## Equus caballus CTSD Cathepsin D

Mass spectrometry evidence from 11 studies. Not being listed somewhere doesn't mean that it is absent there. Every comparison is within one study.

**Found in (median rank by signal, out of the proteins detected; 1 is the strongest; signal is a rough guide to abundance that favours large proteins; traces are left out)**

* myofibroblasts; no. 82 of 3200 (1 study)
* right atrium; no. 250 of 3000 (1 study)
* left ventricle; no. 250 of 2700 (1 study)
* yolk sac fluid; no. 140 of 660 (1 study)
* superficial digital flexor tendon; no. 390 of 4600 (1 study)
* articular cartilage; no. 320 of 3000 (1 study)
* left atrium; no. 340 of 2800 (2 studies, 280 to 390)
* seminal plasma; no. 180 of 550 (1 study)
* deep digital flexor tendon; no. 480 of 3900 (1 study)
* synovial fluid; no. 210 of 670 (1 study)
* common digital extensor tendon; no. 520 of 3800 (1 study)
* endometrium; no. 450 of 2000 (1 study)
* dental pulp; no. 380 of 880 (1 study)

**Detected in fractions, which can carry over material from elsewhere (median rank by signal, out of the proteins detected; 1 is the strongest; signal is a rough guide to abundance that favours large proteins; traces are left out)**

* co-culture, culture medium; no. 28 of 600 (1 study)
* myofibroblasts, culture medium; no. 55 of 610 (1 study)
* blood plasma, depleted of abundant proteins; no. 210 of 930 (1 study)